**Caenorhabditis elegans tag-343, RNA polymerase II-associated factor 1 homolog [Q9TZM9]**

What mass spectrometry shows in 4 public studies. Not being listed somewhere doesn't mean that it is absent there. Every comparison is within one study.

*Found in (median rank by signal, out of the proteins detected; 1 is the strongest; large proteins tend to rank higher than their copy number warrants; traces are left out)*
whole animal: #2800 of 4300 (1 study)
young adult: #3700 of 5400 (1 study)

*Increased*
insoluble protein aggregates from Caenorhabditis elegans; day 6 vs day 0, wild type: 2.3x (n=3)
whole 4-day-old adult Caenorhabditis elegans EG1285 unc-47p::GFP GABAergic reporter worms; 200 µg/mL silica nanoparticles vs water mock control: 2.3x (n=6)